== APBA1, Amyloid-beta A4 precursor protein-binding family A member 1, Homo sapiens [Q02410] ==

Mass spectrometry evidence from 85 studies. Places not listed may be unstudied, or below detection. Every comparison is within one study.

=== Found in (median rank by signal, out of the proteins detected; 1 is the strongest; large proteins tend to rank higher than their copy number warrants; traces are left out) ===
* iPSC-derived cortical neurons [#950 of 4600 (1 study)]
* perirhinal cortex [#1300 of 4900 (1 study)]
* brainstem [#1300 of 4000 (1 study)]
* oocytes [#950 of 1900 (1 study)]
* CA1 region of hippocampus [#1600 of 5300 (1 study)]
* prefrontal cortex [#2000 of 8500 (1 study)]
* entorhinal cortex [#1700 of 4800 (1 study)]
* cortical organoids [#1900 of 6100 (1 study)]
* substantia nigra [#1900 of 5000 (2 studies, 1300 to 2500)]
* hippocampus [#1900 of 4200 (3 studies, 1600 to 2200)]
* hippocampal graft (Homo sapiens with Mus musculus) [#2600 of 7600 (1 study)]
* motor cortex [#1700 of 3000 (1 study)]
* iPSC-derived dopaminergic neurons [#3000 of 8800 (1 study)]
* cerebellum [#2000 of 3800 (1 study)]
* white matter [#2300 of 4700 (2 studies, 1700 to 2800)]
* skin fibroblasts [#2800 of 7300 (2 studies, 2700 to 3000)]
* HFF-1 cells [#2200 of 4000 (1 study)]
* valve interstitial cells [#3100 of 7600 (1 study)]
* frontal cortex [#2300 of 4100 (3 studies, 1600 to 2800)]
* cerebral cortex [#2500 of 4700 (4 studies, 1200 to 3000)]
* peripheral blood leukemia cells [#2800 of 5600 (1 study)]
* induced neurons [#3200 of 7000 (4 studies, 2100 to 4600)]
* brain [#2500 of 3800 (1 study)]
* lung microvascular endothelial cells [#2700 of 4600 (1 study)]
* temporal cortex [#2900 of 4800 (2 studies)]
* BJ-5ta cells [#3400 of 6400 (1 study)]
* liver spheroids [#3500 of 5900 (1 study)]
* IMR-90 cells [#4200 of 8500 (1 study)]
* HFFF2 cells [#3800 of 6700 (1 study)]
* mesenchymal stem cells [#3700 of 6300 (1 study)]
* iPSC-derived macrophages [#4600 of 9100 (1 study)]
* HAP1 cells [#4300 of 7600 (3 studies, 2300 to 5800)]
* cerebral organoids [#4300 of 6900 (2 studies, 3300 to 5200)]
* SH-SY5Y cells [#4800 of 8600 (4 studies, 4000 to 5600)]
* fibroblasts [#4300 of 6800 (1 study)]
* HFFF2 cells (Homo sapiens with Human betaherpesvirus 5) [#4400 of 6800 (1 study)]
* NCI-H660 cells [#5200 of 9500 (1 study)]
* iPSC-derived retinal pigment epithelium [#4600 of 7600 (1 study)]
* HFFF-TERT fibroblasts (Homo sapiens with Human betaherpesvirus 5) [#4700 of 7800 (1 study)]
* KCNR cells [#5000 of 8700 (1 study)]
* MRC-5 cells [#4100 of 5900 (1 study)]
* MRC-5 cells (Homo sapiens with Simian adenovirus Y25 with Severe acute respiratory syndrome coronavirus 2) [#4100 of 5900 (1 study)]
* midbrain organoids [#4300 of 6300 (1 study)]
* pancreatic neuroendocrine neoplasm [#4600 of 7000 (1 study)]
* lentoid bodies [#5100 of 8700 (1 study)]
* WM239A cells [#4700 of 7200 (1 study)]
* A549 cells [#4900 of 7500 (1 study)]
* fibroblasts (Homo sapiens with Human betaherpesvirus 5) [#4700 of 6900 (1 study)]
* iPSC-derived neural cells [#5200 of 8300 (1 study)]
* MAST109 cells [#5400 of 8700 (1 study)]
* Mast97 cells [#5600 of 8700 (1 study)]
* 1BR3-hTERT cells [#5100 of 7400 (1 study)]
* embryoid bodies [#6300 of 9000 (1 study)]

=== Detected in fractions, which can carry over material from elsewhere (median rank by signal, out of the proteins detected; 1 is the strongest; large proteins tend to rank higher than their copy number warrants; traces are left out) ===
* LS1034 cells, culture medium [#1300 of 5700 (1 study)]

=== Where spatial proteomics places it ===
* cytosol [NCI-H2009 cells, iNeurons]

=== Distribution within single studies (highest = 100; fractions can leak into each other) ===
* kidney cancer cell lines 100, ovary cancer cell lines 83, central nervous system cancer cell lines 67, autonomic ganglia cancer cell lines 65, down to haematopoietic and lymphoid cancer cell lines 25
* CAL-51 cells 100, HCC1143 cells 36, BT-20 cells 28, HCC38 cells 22, down to T47D cells 14
* HCC2157 cells 100, SUM185PE cells 82, HCC1937 cells 67, MDA-MB-468 cells 63, down to BT-549 cells 44
* SEM cells 100, Kasumi-2 cells 74, 697 cells 69, RCH-ACV cells 68, down to COG-LL-355h cells 16
* K562 cells 100, MOLM-16 cells 27, NOMO-1 cells 18

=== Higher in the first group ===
* development group (neonates and infants) vs children and adults — brain microvessels isolated from post-mortem human cortex — 2.6x (n=10)
* doxycycline-induced EWSR1-FLI1 knockdown vs untreated — human CHLA-10 Ewing sarcoma cells with doxycycline-inducible EWSR1-FLI1 shRNA — 4.9x (n=3)
* cortical organoids (IDMA medium) vs undifferentiated iPSCs — 10-week cortical organoids differentiated from human induced pluripotent stem cells vs human induced pluripotent stem cells (UCLiOO017-A-1 line) — quantified only in IDMA organoid (n=3)
* cortical organoids (BrainPhys medium) vs undifferentiated iPSCs — 10-week cortical organoids differentiated from human induced pluripotent stem cells vs human induced pluripotent stem cells (UCLiOO017-A-1 line) — quantified only in BrainPhys organoid (n=3)
* 14 days of differentiation (PBS) vs undifferentiated — human neural stem cells differentiated in culture for 14 days vs human neural stem cells in culture — 2.1x (n=3)
* embryoid body differentiation vs undifferentiated stem cells — embryoid bodies differentiated from human H9 embryonic stem cells vs human H9 embryonic stem cells — 1.8x (n=3)
* 5 µM FRB44 vs untreated — patient-derived GNS166 glioma stem cells cultured as adherent neural stem cell cultures — 1.8x (n=4)
* 5 µM FRB56 vs untreated — patient-derived GNS166 glioma stem cells cultured as adherent neural stem cell cultures — 1.8x (n=4)
* gefitinib-resistant HCC827/GR vs parental HCC827 — human HCC827 lung adenocarcinoma cells — quantified only in GR resistant (n=3)
* 14 days on 2D polystyrene vs day 0 — CD34-positive hematopoietic stem cells from mobilized peripheral blood of healthy donors, expanded in vitro — 1.9x (n=4)
* Ngn2-induced neurons (18 days) vs hiPSCs — human hiPSC-derived Ngn2-induced neurons vs human hiPSCs — 12x (n=2)
* day 2 vs day 0 of neuronal differentiation — H9 human embryonic stem cells differentiating into induced neurons by NGN2 induction — 1.6x (n=2)
* day 6 vs day 0 of neuronal differentiation — H9 human embryonic stem cells differentiating into induced neurons by NGN2 induction — 2.2x (n=2)
* day 8 vs day 0 of neuronal differentiation — H9 human embryonic stem cells differentiating into induced neurons by NGN2 induction — 4.2x (n=2)
* day 10 vs day 0 of neuronal differentiation — H9 human embryonic stem cells differentiating into induced neurons by NGN2 induction — 4.7x (n=2)
* day 12 vs day 0 of neuronal differentiation — H9 human embryonic stem cells differentiating into induced neurons by NGN2 induction — 5x (n=2)
* 9 days of differentiation vs undifferentiated iPSCs — human iPSC-derived NGN2-induced glial-free excitatory neurons (igNeurons) differentiated from iPSCs — quantified only in Day 9 (n=3)
* day 15 vs day 9 of differentiation — human iPSC-derived NGN2-induced glial-free excitatory neurons (igNeurons) differentiated from iPSCs — 2.6x (n=3)
* day 40 neurons vs undifferentiated iPSCs — human iPSC-derived NGN2-induced glial-free excitatory neurons (igNeurons) differentiated from iPSCs — quantified only in Day 40 (n=3)
* day 15 of differentiation vs day 0, wild type — human LUHMES cells differentiated towards neurons in culture — quantified only in WT day 15 (n=3)
* FT671 vs DMSO, undifferentiated — human SH-SY5Y neuroblastoma cells — 1.6x (n=3)
* day 90 vs day 60 — intact dorsal forebrain-enriched telencephalic organoids grown from human H9 embryonic stem cells — 1.5x (n=3)

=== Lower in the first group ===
* FAM134A/C double knockout vs wild type — day-12 induced neurons derived from human H9 embryonic stem cells — 1.7x (n=3)
* FAM134A/B/C triple knockout vs wild type — day-12 induced neurons derived from human H9 embryonic stem cells — 1.5x (n=3)
* FAM134A/B/C and TEX264 quadruple knockout vs wild type — day-12 induced neurons derived from human H9 embryonic stem cells — 1.6x (n=3)
* FAM134A/B/C, TEX264 and CCPG1 quintuple knockout vs wild type — day-12 induced neurons derived from human H9 embryonic stem cells — 1.5x (n=3)
* iPSC 201B7 vs parental dermal fibroblasts — human induced pluripotent stem cells 201B7 vs human dermal fibroblasts HDF1388 in culture — quantified only in Fibroblasts (n=3)
* large cell neuroendocrine carcinoma vs adenocarcinoma — early-stage non-small cell lung cancer tumours — 1.3x (n=10)
* M1 polarization (LPS + IFN-gamma) vs M2 polarization (IL-4 + IL-13) — in vitro polarized macrophages derived from blood monocytes of healthy donors — quantified only in M2 macrophages (n=3)
* day 120 vs day 40 in hSYN1::dTomato+ neurons — hSYN1::dTomato-positive cells FACS-sorted from telencephalic organoids grown from human H9 dual reporter stem cells — 1.4x (n=3)
* CTCF degradation by IAA (24 h) vs untreated — human SEM B-cell acute lymphoblastic leukemia cells carrying an auxin-inducible degron on CTCF — 1.3x (n=3)
* differentiation for 10 days vs undifferentiated, wild type — human SH-SY5Y neuroblastoma cells — 2.6x (n=3)

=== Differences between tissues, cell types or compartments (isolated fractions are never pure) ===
* isolated cerebral vessels vs bulk cortical tissue — cortical brain tissue of healthy adult humans — 2.3x lower (n=4)

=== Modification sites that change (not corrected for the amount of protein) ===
* K479 acetylation (Q02410): catalytically inactive HDAC2 transgene vs wild type — human HAP1 cells — 2.2x lower (n=3)
* K479 acetylation (Q02410): HDAC3 knockout with catalytically inactive HDAC3 vs wild type — human HAP1 cells — 1.7x lower (n=3)
* S242 phosphorylation (Q02410): 10 µM ALGERNON (72 h) vs untreated — human U251 glioblastoma cells — 1.8x lower (n=4)
* S246 phosphorylation (Q02410): monkeypox virus infection (24 h) vs mock — human foreskin fibroblast HFF-1 cells — 2.1x lower (n=5)
* S367 phosphorylation (Q02410): MRTX1257 (72 h) vs DMSO — human NCI-H358 lung cancer cells — 1.6x higher (n=4)
* S568 phosphorylation (Q02410): MRTX1257 (72 h) vs DMSO — human NCI-H358 lung cancer cells — 1.8x higher (n=4)
* S80 phosphorylation (Q02410): 10 µM ALGERNON (72 h) vs untreated — human U251 glioblastoma cells — 1.6x lower (n=4)
* S83 phosphorylation (Q02410): monkeypox virus infection (24 h) vs mock — human foreskin fibroblast HFF-1 cells — 1.6x lower (n=5)
* S83 phosphorylation (Q02410): 10 µM ALGERNON (72 h) vs untreated — human U251 glioblastoma cells — 1.6x lower (n=4)
* T370 phosphorylation (Q02410): monkeypox virus infection (24 h) vs mock — human foreskin fibroblast HFF-1 cells — quantified only in MPXV 24 h (n=5)
* Y238 phosphorylation (Q02410): insulin (10 nM, 15 min) vs unstimulated — human SH-SY5Y neuroblastoma cells, serum-starved for 4 h — 8x higher (n=5)
* Y238 phosphorylation (Q02410): IGF-1 (10 nM, 15 min) vs unstimulated — human SH-SY5Y neuroblastoma cells, serum-starved for 4 h — 5.9x higher (n=6)
* Y238 phosphorylation (Q02410): 1Ins analog (10 nM, 15 min) vs unstimulated — human SH-SY5Y neuroblastoma cells, serum-starved for 4 h — 5.4x higher (n=6)